Proteins in an ammonium carbonate extract of roasted peanut seeds (Arachis hypogaea) (1 to 319 of 638)

Roasted peanut seeds were ground in liquid nitrogen without defatting and extracted in ammonium carbonate buffer at pH 9. The soluble fraction was filtered and freeze-dried. Roasting denatures and cross-links seed proteins, partly through Maillard reactions with sugars, so less protein becomes soluble than from raw seeds.

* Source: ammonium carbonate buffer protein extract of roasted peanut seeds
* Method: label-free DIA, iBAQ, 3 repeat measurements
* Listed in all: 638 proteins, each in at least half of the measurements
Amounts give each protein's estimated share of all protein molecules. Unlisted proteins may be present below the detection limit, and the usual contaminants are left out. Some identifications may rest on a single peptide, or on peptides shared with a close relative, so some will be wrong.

id	accession	protein	amount (ppm)
Ahy_A06g027766	A0A445CPR7	Cupin type-1 domain-containing protein	340000
A0A7U3PHA2	A0A7U3PHA2	Seed storage globulin	140000
P43238	P43238	Allergen Ara h 1, clone P41B	130000
Q8LKN1	Q8LKN1	Allergen Arah3/Arah4	70000
Q647G9	Q647G9	Conglutin	69000
Q6PSU2	Q6PSU2	Conglutin-7	51000
P43237	P43237	Allergen Ara h 1, clone P17	27000
LEA1-1	E5FHY0	Late embryogenesis abundant protein group 1 protein	22000
Ahy_A06g027730	A0A445CPR0	Cupin type-1 domain-containing protein	20000
A0A444Z090	A0A444Z090	Dehydrin	16000
Ara h 2	A0A445BYI5	Ara h 2 allergen	14000
Q647H1	Q647H1	Conarachin	13000
LEA1-2	E5FHY1	Late embryogenesis abundant protein group 1 protein	12000
Ahy_A07g035489	A0A445CE04	Dehydrin	12000
Q647H2	Q647H2	Arachin Ahy-3	7700
LEA3-7	E5FHY8	Late embryogenesis abundant protein group 3 protein	3700
LEA4-2	E5FHZ0	Late embryogenesis abundant protein group 4 protein	3600
Ahy_A02g005565	A0A445E780	Late embryogenesis abundant protein ECP63-like domain-containing protein	2900
Ahy_A02g006672	A0A445EAA7	Uncharacterized protein	2500
Ahy_B02g058604	A0A445AEY9	Cupin type-1 domain-containing protein	2400
Ahy_A06g027767	A0A445CPS9	Cupin type-1 domain-containing protein	2300
Ahy_B09g094738	A0A444XC25	Late embryogenesis abundant protein group 3 protein	1900
Ahy_A06g029932	Q647G5	Oleosin Ara h 10.0101	1800
Ahy_B06g081675	A0A444YLR8	Cupin type-1 domain-containing protein	1800
Ahy_A08g040016	A0A445BXW2	Bifunctional inhibitor/plant lipid transfer protein/seed storage helical domain-containing protein	1700
Ahy_B06g079954	A0A444YGS2	Cupin type-1 domain-containing protein	1700
Ahy_B06g081734	A0A444YLZ4	Cupin type-1 domain-containing protein	1600
Ahy_B06g081134	Q1HDS7	Superoxide dismutase	1400
Ahy_B06g081745	A0A2R9ZPY0	Arachin Ahy-2	1400
P02872	P02872	Galactose-binding lectin	1400
Ahy_B10g101080	A0A444WYS1	Uncharacterized protein	1100
Ahy_B03g066268	A0A445A3K7	Seed maturation protein	990
Ahy_B09g100138	N1NKG9	Late embryogenesis abundant protein	820
Ahy_B01g055454	A0A445AWA2	Desiccation-related protein PCC13-62	740
Ahy_B08g091330	A0A444Y1Y4	Seed maturation protein	730
Ahy_B04g070188	A0A444ZFF7	Bet v I/Major latex protein domain-containing protein	720
Ahy_B06g082878	A0A444YP60	Late embryogenesis abundant protein ECP63-like domain-containing protein	720
Arah3	O82580	Glycinin	710
Ahy_A07g036101	A0A445CF85	Seed maturation protein	610
Ahy_B03g068481	A0A445AA44	Cupin type-1 domain-containing protein	600
Ahy_A05g023052	A0A445D2R2	Dehydrin	590
B3EWP3	B3EWP3	Defensin 1	550
Ahy_Scaffold6g108211	B0YIU5	Ara h 8 allergen isoform	520
DHN1	E5FHY3	Late embryogenesis abundant protein group 2 protein dehydrin	500
Ahy_A10g047467	Q45W86	Oleosin Ara h 11.0102	490
A0A445BTN8	A0A445BTN8	Protein CutA	450
B3EWP4	B3EWP4	Defensin 2	420
LEA3-1	E5FHY4	Late embryogenesis abundant protein group 3 protein	410
LEA5-2	E5FHZ2	Late embryogenesis abundant protein group 5 protein	380
Ahy_B05g079403	A0A444Z9S0	Cupin type-1 domain-containing protein	370
Ahy_B08g093365	A0A444Y5Y0	Seed biotin-containing protein SBP65	360
Ahy_B08g093176	A0A444Y5I1	Bifunctional inhibitor/plant lipid transfer protein/seed storage helical domain-containing protein	340
A0A1L5JJI4	A0A1L5JJI4	Late embryogenesis abundant protein 3	340
Q0GM57	Q0GM57	Iso-Ara h3	290
A0A445E5K1	A0A445E5K1	UspA domain-containing protein	290
Q4U4M1	Q4U4M1	LEA protein	280
A0A444WWP3	A0A444WWP3	Glutaredoxin domain-containing protein	280
Ahy_A10g051098	A0A445BBK1	Uncharacterized protein	280
Ahy_A02g008586	A0A445EEP4	Cupin type-1 domain-containing protein	270
A0A444WTV6	A0A444WTV6	Late embryogenesis abundant protein group 8 protein	270
Ahy_B02g061524	B6CEX8	Non-specific lipid-transfer protein	240
A0A445DYD5	A0A445DYD5	Seed maturation protein	230
Ahy_A06g027410	A0A445CNJ4	Glucose and ribitol dehydrogenase	220
Ahy_A08g039893	A0A445BXM6	Seed biotin-containing protein SBP65	220
Ahy_A02g005799	A0A445DRP4	NAD(P)H dehydrogenase (quinone)	210
Ahy_A07g033739	A0A445C9Y8	Protein disulfide-isomerase	210
B5TYU1	B5TYU1	Arachin Arah3 isoform	200
A0A444XZ28	A0A444XZ28	Cysteine proteinase inhibitor	200
Ahy_Scaffold1g107324	A0A444WVD1	ACB domain-containing protein	180
Ahy_A02g007804	A0A445EDG5	10 kDa chaperonin	170
Ahy_A01g004004	A0A445EUK7	60S acidic ribosomal protein	170
Ahy_B01g051722	A0A445AMN7	Gamma-interferon-inducible lysosomal thiol reductase	160
A0A444YF89	A0A444YF89	Uncharacterized protein	160
Arah4	Q9SQH7	Glycinin	160
A0A509ZX51	A0A509ZX51	Non-specific lipid transfer protein 2	150
Ahy_A05g023475	Q6J1J8	Oleosin Ara h 14.0103	140
A0A445BRQ0	A0A445BRQ0	HMG box domain-containing protein	140
Ahy_B01g055429	A0A445AWB9	Bet v I/Major latex protein domain-containing protein	140
Ahy_A07g032017	A0A444YD22	SHSP domain-containing protein	130
A0A444WRH5	A0A444WRH5	Aminotransferase-like plant mobile domain-containing protein	130
Ahy_A03g010367	A0A445DM34	Peroxiredoxin	130
Ahy_A06g028347	A0A445CR12	Uncharacterized protein	120
Ahy_B05g073767	A0A444YX13	SHSP domain-containing protein	120
Ahy_A03g012566	A0A445DTP6	Glutathione peroxidase	120
A1E2B0	A1E2B0	11S seed storage globulin B1	120
Ahy_B06g085698	A0A444YVB8	Transmembrane protein	110
Ahy_B06g082919	A0A444YP80	Uncharacterized protein	110
Ahy_A03g015757	A0A445E1E3	MD-2-related lipid-recognition domain-containing protein	110
Ahy_B06g081667	A0A444YLV1	Uncharacterized protein	110
E9LFE8	E9LFE8	11S arachin	110
Ahy_A05g022159	A0A445CZU3	Uncharacterized protein	100
MT4a	Q0Q0Q9	Type 4 metallothionein	100
Ahy_A06g027908	A0A445CQ32	Late embryogenesis abundant protein ECP63-like domain-containing protein	100
Q6R2U4	Q6R2U4	Calmodulin	99
Ahy_B10g105758	Q45W87	Oleosin Ara h 11.0101	95
B6CG41	B6CG41	Non-specific lipid-transfer protein	95
Ahy_A04g019695	A0A445DGG4	Ribulose bisphosphate carboxylase large chain	91
Ahy_B04g071030	A0A444ZJQ0	Uncharacterized protein	90
A0A444WS90	A0A444WS90	Cupin type-1 domain-containing protein	90
Ahy_A04g021117	A0A445DJF9	Cystatin domain-containing protein	87
Ahy_B08g088981	A0A444XWG6	Glyceraldehyde-3-phosphate dehydrogenase	86
P01066	P01066	Bowman-Birk type proteinase inhibitor A-II	85
Ahy_B07g087619	A0A444YCK3	H15 domain-containing protein	84
A0A089ZXL7	A0A089ZXL7	Peanut agglutinin variant	84
A0A444Z6W3	A0A444Z6W3	Ubiquitin-like domain-containing protein	80
Ahy_A07g032979	T2B9M0	Fructose-bisphosphate aldolase	77
Ahy_A03g016839	A0A445E4H2	Cupin type-1 domain-containing protein	76
Ahy_A07g035471	A0A445CE07	Dehydrin	76
Ahy_A06g026466	A0A445CKJ3	Cupin type-1 domain-containing protein	76
A0A444Y0J8	A0A444Y0J8	Phosphoglycerate kinase	75
A0A445AL51	A0A445AL51	Non-specific lipid-transfer protein	74
Ahy_B06g080629	A0A444YIJ8	Uncharacterized protein	74
DS421_19g664410	A0A6B9VF68	Peptidyl-prolyl cis-trans isomerase	71
Ahy_A08g040251	Q2PXN3	Disease resistance response protein	71
A0A445BU36	A0A445BU36	Oleosin	70
A0A444XQT1	A0A444XQT1	Peroxygenase	70
Ahy_A01g001123	A0A445EM48	Desiccation-related protein PCC13-62	68
Ahy_B05g078484	A0A444Z788	60S acidic ribosomal protein	67
Ahy_B09g095376	A0A444XDN9	Hyaluronan/mRNA-binding protein domain-containing protein	64
DS421_19g637490	A0A6B9V498	Late embryogenesis abundant protein	64
Ahy_A08g038998	A0A445BUX1	Lipoxygenase	64
Ahy_B09g097457	Q2VMU0	Serine protease inhibitor	62
Ahy_A10g047357	A0A445B2D9	10 kDa chaperonin	61
P01067	P01067	Bowman-Birk type proteinase inhibitor B-II	60
RBCS	A0A445AUZ4	Ribulose bisphosphate carboxylase small subunit, chloroplastic	60
A0A191UJ50	A0A191UJ50	Ribulose bisphosphate carboxylase large chain	58
A0A444Y820	A0A444Y820	Histone H2A	58
Ahy_A06g027731	A0A445CPM4	60S acidic ribosomal protein	58
A0A445CG06	A0A445CG06	Annexin	57
Ahy_B02g060147	A0A445AI08	Cupin type-1 domain-containing protein	56
A0A445A9Y3	A0A445A9Y3	Nascent polypeptide-associated complex subunit beta	56
LEA9-1	E5FHZ7	Late embryogenesis abundant protein group 9 protein	55
LEA4	A0A1L5JJI0	18 kDa seed maturation protein	51
Ahy_B03g067213	A0A445A645	MD-2-related lipid-recognition domain-containing protein	50
Ahy_A02g006243	A0A445E9A2	Proteasome subunit beta	49
Ahy_B05g074009	A0A444YXN0	Low-temperature-induced 65 kDa protein	48
Ahy_A07g031814	A0A445C556	Ferritin	47
Ahy_A03g015129	A0A445DZR3	Seed biotin-containing protein SBP65	45
LEA4-1	E5FHY9	Late embryogenesis abundant protein group 4 protein	44
A0A444YLJ7	A0A444YLJ7	Late embryogenesis abundant protein LEA-2 subgroup domain-containing protein	44
A0A445D2M1	A0A445D2M1	Glutaredoxin-dependent peroxiredoxin	44
Ahy_B02g061307	A0A445AKQ4	Phosphatidylethanolamine-binding protein	43
A0A444ZUB0	A0A444ZUB0	Band 7 domain-containing protein	42
Ahy_A07g034301	A0A444Y0B6	Ubiquitin-like domain-containing protein	39
Ahy_A06g027409	A0A445CNJ1	GPI-anchored protein	39
Ahy_A01g000317	A0A445EJW2	Oleosin	39
A0A444XKM9	A0A444XKM9	Large ribosomal subunit protein uL15/eL18 domain-containing protein	38
Ahy_A10g050664	A0A445BA28	glutathione transferase	37
A0A445AZP6	A0A445AZP6	Eukaryotic translation initiation factor 5A	36
Ahy_B04g073586	A0A444ZQR1	Cytochrome c domain-containing protein	36
A0A444WNW6	A0A444WNW6	WPP domain-containing protein	36
Ahy_A10g048965	A0A445B6A4	60S acidic ribosomal protein	36
Ahy_A04g018321	A0A445DDE8	Knottin scorpion toxin-like domain-containing protein	35
Ahy_B07g086174	A0A444Y9E9	Cytochrome c oxidase subunit 6b-1	35
A0A444XDL1	A0A444XDL1	Nucleoside diphosphate kinase	35
Ahy_A04g021207	A0A445DJL0	Lactoylglutathione lyase	35
A0A444YF39	A0A444YF39	Reactive Intermediate Deaminase A	35
A0A444Y5T4	A0A444Y5T4	HTH cro/C1-type domain-containing protein	34
Ahy_A01g004342	A0A445EVT5	Gamma-interferon-inducible lysosomal thiol reductase	34
Ahy_A04g019262	A0A445DFM4	HMG box domain-containing protein	34
Ahy_B03g067931	A0A445A8H5	Uncharacterized protein	34
Ahy_A06g027750	A0A445CPQ9	Uncharacterized protein	34
A0A445E5A0	A0A445E5A0	UspA domain-containing protein	33
A0A444YD29	A0A444YD29	SHSP domain-containing protein	33
Ahy_A06g027029	A0A445CME2	Heat shock factor-binding protein	33
Ahy_A04g020187	A0A445DHE6	Glycine cleavage system H protein	32
A0A445BKU9	A0A445BKU9	Calreticulin	31
E9LFF0	E9LFF0	11S arachin	31
A0A444ZWC4	A0A444ZWC4	Casein kinase substrate phosphoprotein PP28 domain-containing protein	31
A0A444WRB8	A0A444WRB8	Thioredoxin domain-containing protein	30
A0A444ZBZ7	A0A444ZBZ7	Histone H4	30
A0A445A3E8	A0A445A3E8	Profilin	30
A0A445AEF7	A0A445AEF7	Histone H2A	29
Ahy_A07g031708	A0A445C4U9	Glycine-rich protein	29
Ahy_A06g027417	A0A445CNK3	Peptidase A1 domain-containing protein	29
Ahy_B10g100552	A0A444WX33	Oil body-associated protein 2B	27
A0A445DL16	A0A445DL16	Cysteine proteinase inhibitor	26
Ahy_A02g006632	A0A445EAA5	Phosphatidylethanolamine-binding protein	26
Ahy_Scaffold1g106773	A0A444WS19	Late embryogenesis abundant protein	26
Gly1	Q9FZ11	Gly1	25
A0A444WVT4	A0A444WVT4	Glycine-rich cell wall structural protein 1.8-like	25
A0A445BRE5	A0A445BRE5	Uncharacterized protein	24
Ahy_A05g024971	A0A445D786	VOC domain-containing protein	24
A0A445CZ83	A0A445CZ83	Low-temperature-induced 65 kDa protein	24
Ahy_A08g037728	A0A445BRQ7	Dehydrin	23
Ahy_A03g011249	A0A445DQ58	UTP--glucose-1-phosphate uridylyltransferase	22
A0A444XKW2	A0A444XKW2	17.5 kDa class I heat shock protein	22
Ahy_A09g041504	A0A444XT34	ATP synthase subunit d, mitochondrial	22
A0A444WP82	A0A444WP82	Desiccation-related protein PCC13-62	22
Ahy_B02g061484	A0A445AL31	Non-specific lipid-transfer protein	22
Ahy_B06g082926	A0A444YP26	phosphopyruvate hydratase	22
Ahy_A09g041385	A0A445BCL3	Peptidyl-prolyl cis-trans isomerase	21
Ahy_B08g093969	A0A444Y7G0	C2H2-type domain-containing protein	21
A0A444Y6H5	A0A444Y6H5	Carrier domain-containing protein	21
A0A445BVX4	A0A445BVX4	60S ribosomal protein L12	21
Ahy_A01g000771	A0A445EL42	Aspartic proteinase	20
Ahy_A02g008737	A0A445EF11	SMP domain-containing protein	20
AnnAh6	A0A0F7GF62	Annexin	20
A0A444XAE3	A0A444XAE3	NAC-A/B domain-containing protein	20
Ahy_A07g036249	A0A445CFL9	Dehydrin	20
Ahy_A07g033251	A0A445C8P5	Aminopeptidase	20
Ahy_B04g069176	A0A444ZBW1	RRM domain-containing protein	20
A0A444X5B5	A0A444X5B5	Histone H3	20
A1DZE9	A1DZE9	Conglutin 8	20
Ahy_B03g068326	A0A445A9D0	Translation elongation factor EF1B beta/delta subunit guanine nucleotide exchange domain-containing protein	20
Ahy_A08g037941	A0A445BS87	Cytochrome b5 heme-binding domain-containing protein	19
A0A444YQY9	A0A444YQY9	5-methyltetrahydropteroyltriglutamate--homocysteine S-methyltransferase	19
A0A0A6ZDX5	A0A0A6ZDX5	40S ribosomal protein S30	19
A0A444Y3Z7	A0A444Y3Z7	DJ-1/PfpI domain-containing protein	19
A0A444Z3W0	A0A444Z3W0	Uncharacterized protein	19
Ahy_A09g042123	A0A444XW77	ATP synthase subunit beta	19
Ahy_A03g016421	A0A445E374	Synaptotagmin	18
A0A444XBV0	A0A444XBV0	40S ribosomal protein S12	18
A0A444X018	A0A444X018	Ribosomal protein L7/L12 C-terminal domain-containing protein	18
Ahy_A03g011537	A0A445DR17	Auxin-repressed protein	17
A0A445BQC1	A0A445BQC1	Cytochrome c oxidase subunit 5b-2	16
A0A444Y6V2	A0A444Y6V2	Protein kinase domain-containing protein	16
Ahy_B03g062506	A0A444ZUV7	Nodulin-related protein 1	16
A0A444XX41	A0A444XX41	Elongation factor 1-gamma	16
Ahy_B03g068344	A0A445A9D6	Water stress and hypersensitive response domain-containing protein	15
Ahy_A02g005487	A0A445E6W3	V-type proton ATPase subunit G	15
Ahy_A08g040445	A0A445BZB2	Bet v I/Major latex protein domain-containing protein	15
A0A444ZTV6	A0A444ZTV6	60S acidic ribosomal protein P3	15
Ahy_B10g105605	A0A444X8D1	Uncharacterized protein	15
Ahy_A05g021849	A0A444YX81	Sm domain-containing protein	14
A0A444WZ62	A0A444WZ62	Cytochrome b-c1 complex subunit 6	14
Ahy_B04g069068	A0A444ZBJ8	Oil body-associated protein 1A	14
A0A444Z8W2	A0A444Z8W2	EF-hand domain-containing protein	14
A0A445AU69	A0A445AU69	Oleosin	14
A0A444XDD0	A0A444XDD0	Plant/F1L3-4 protein, putative	13
A0A444XTH5	A0A444XTH5	Ubiquitin-fold modifier 1	13
A0A445E4Z6	A0A445E4Z6	Ferredoxin	13
A0A445ASG0	A0A445ASG0	Bifunctional inhibitor/plant lipid transfer protein/seed storage helical domain-containing protein	13
A0A444WQ77	A0A444WQ77	L-ascorbate peroxidase	13
A0A444XKT9	A0A444XKT9	TCTP domain-containing protein	13
Ahy_A07g036428	A0A445CG54	Cytochrome c oxidase subunit 6b-1	13
A0A444WYU9	A0A444WYU9	peptidylprolyl isomerase	13
Ahy_A03g016970	A0A445E4U2	Superoxide dismutase	13
LEA7-1	E5FHZ5	Late embryogenesis abundant protein group 7 protein	13
Ahy_A02g006629	A0A445EAS9	Uncharacterized protein	13
Ahy_A05g022553	A0A444Z225	Formate dehydrogenase, mitochondrial	13
Ahy_A06g027455	A0A445CNQ2	Superoxide dismutase	13
A0A444YAE6	A0A444YAE6	Large ribosomal subunit protein uL6 alpha-beta domain-containing protein	12
Ahy_A09g045974	A0A445BNJ1	Hyaluronan/mRNA-binding protein domain-containing protein	12
Ahy_A01g003523	A0A445ET68	FAD-binding PCMH-type domain-containing protein	12
Ahy_B03g068738	A0A445AB69	Cystatin domain-containing protein	12
B4UWA1	B4UWA1	Lactoylglutathione lyase	12
Ahy_A04g019837	A0A445DGQ0	peptidylprolyl isomerase	11
A0A444X4V5	A0A444X4V5	Superoxide dismutase	11
A0A445ANH1	A0A445ANH1	RRM domain-containing protein	11
Ahy_A03g010541	A0A445DMK9	Bifunctional inhibitor/plant lipid transfer protein/seed storage helical domain-containing protein	11
Ahy_A03g015574	A0A445E0X3	Inhibitor I9 domain-containing protein	11
Ahy_B02g059028	A0A445AFX8	Prefoldin subunit 4	11
A0A444X591	A0A444X591	Actin	11
Ahy_A03g011231	A0A445DQ50	DJ-1/PfpI domain-containing protein	11
A0A444Y2G1	A0A444Y2G1	cAMP-regulated phosphoprotein 19-related protein	10
A0A444WRX9	A0A444WRX9	Late embryogenesis abundant protein D-29	10
Ahy_B01g055214	A0A445AVJ3	Lipocalin/cytosolic fatty-acid binding domain-containing protein	10
Ahy_B07g088184	A0A444YDU7	Glycine-rich protein	10
CYN	A0A445C853	Cyanate hydratase	10
Ahy_B07g088053	A0A444YDN1	Ferritin	10
Ahy_B09g095435	A0A444XDS8	Kunitz-type trypsin inhibitor	10
A0A445B427	A0A445B427	Proteasome subunit beta	10
Ahy_B06g080742	A0A444YIU5	Nitrogen regulatory protein P-II	10
A0A445AT48	A0A445AT48	STI1 domain-containing protein	9.9
A0A445BTG1	A0A445BTG1	14-3-3 domain-containing protein	9.9
A0A444XIK4	A0A444XIK4	40S ribosomal protein S25	9.7
Ahy_B08g092864	A0A444Y4T5	UspA domain-containing protein	9.7
Ahy_B05g079370	A0A444Z9N7	Late embryogenesis abundant protein	9.6
Ahy_A03g016759	A0A445E480	Osmotin-like protein	9.6
Ahy_A06g027763	A0A445CPP8	Cupin type-1 domain-containing protein	9.6
A0A445AW10	A0A445AW10	MBD domain-containing protein	9.5
A0A444YE22	A0A444YE22	Small ubiquitin-related modifier	9.4
A0A444YZH0	A0A444YZH0	60S ribosomal protein L31	9.3
Q9AXI0	Q9AXI0	Oleosin Ara h 14.0102	9.3
A0A444X4J5	A0A444X4J5	hydroxyacylglutathione hydrolase	9.2
Ahy_B09g096040	A0A444XHZ2	Calvin cycle protein-2	9.1
A0A444ZTX7	A0A444ZTX7	Phytocyanin domain-containing protein	8.7
Ahy_B04g071450	A0A444ZKS5	Non-specific lipid-transfer protein	8.7
A0A444ZVW6	A0A444ZVW6	glutathione dehydrogenase (ascorbate)	8.5
A0A444YGQ6	A0A444YGQ6	SMP domain-containing protein	8.3
A0A445BRG8	A0A445BRG8	Thioredoxin-like fold domain-containing protein	8.2
A0A444YIT7	A0A444YIT7	CP12 domain-containing protein	8.2
Ahy_B06g084967	A0A444YT58	NADP-dependent oxidoreductase domain-containing protein	8.1
A0A445CE24	A0A445CE24	RRM domain-containing protein	8.1
Ahy_A08g039181	A0A445BVJ1	Triosephosphate isomerase	8
A0A445A3S6	A0A445A3S6	Malate dehydrogenase	8
A0A445A9G8	A0A445A9G8	UspA domain-containing protein	7.9
DS421_19g666560	A0A6B9VEE0	Pi starvation-induced protein	7.9
A0A444YGF9	A0A444YGF9	40S ribosomal protein S15	7.8
Ahy_B08g090339	A0A444Y056	Amine oxidase	7.8
A0A444XUP4	A0A444XUP4	ATPase inhibitor	7.8
A0A444ZY29	A0A444ZY29	NFU1 iron-sulfur cluster protein	7.5
Ahy_A04g017068	A0A445D9V5	Uncharacterized protein	7.5
Ahy_A07g032173	A0A445C661	H15 domain-containing protein	7.4
Ahy_A01g001226	A0A445EME7	MBD domain-containing protein	7.4
E6Y9B1	E6Y9B1	Acyl carrier protein	7.3
A0A444XPW8	A0A444XPW8	Malate dehydrogenase	7.3
Ahy_B04g073447	A0A444ZQE9	Hyaluronan/mRNA-binding protein domain-containing protein	7.1
A0A444Z8K2	A0A444Z8K2	BAH domain-containing protein	7
A0A444ZLJ1	A0A444ZLJ1	FAS1 domain-containing protein	7
A0A445EN20	A0A445EN20	Heat shock 70 kDa protein	6.9
Ahy_A09g041436	A0A445BCS4	Legume lectin domain-containing protein	6.8
A0A444Z8V3	A0A444Z8V3	Legumain prodomain domain-containing protein	6.8
Ahy_B02g061309	A0A445AKJ9	Uncharacterized protein	6.7
Ahy_B05g076405	A0A444Z364	Alpha-xylosidase	6.7
A0A445DMP4	A0A445DMP4	DNA-binding protein DDB_G0278111-like	6.4
A0A445AXF3	A0A445AXF3	Glucose and ribitol dehydrogenase	6.4
Ahy_A08g037744	A0A445BRP0	Catalase	6.3
A0A444YI87	A0A444YI87	Co-chaperone protein p23	6.3
A0A444YV99	A0A444YV99	Phytocyanin domain-containing protein	6.3
DS421_19g648370	A0A6B9V7J1	ATP synthase subunit delta	6.1
A0A977WLL4	A0A977WLL4	Annexin	6.1
A0A445BZV2	A0A445BZV2	40S ribosomal protein S28	5.9
Ahy_B06g082323	A0A444YN73	RRM domain-containing protein	5.9
STO-A	A7LB60	11-beta-hydroxysteroid dehydrogenase A	5.9
Ahy_A04g018753	A0A445DEG4	EGF-like calcium-binding domain-containing protein	5.7
Ahy_A06g027933	A0A445CQ48	C2H2-type domain-containing protein	5.6
Ahy_B03g061767	A0A444ZRU7	Adenosylhomocysteinase	5.6

Cupin-family storage globulins make up most of the top of the list, among them Ara h 1 and Ara h 3/4, along with the 2S albumins (conglutins, Ara h 2). Dehydrins and late embryogenesis abundant proteins rank higher here than in raw peanut extracts. Far fewer proteins were identified than from unroasted seeds, which fits the reduced solubility after roasting.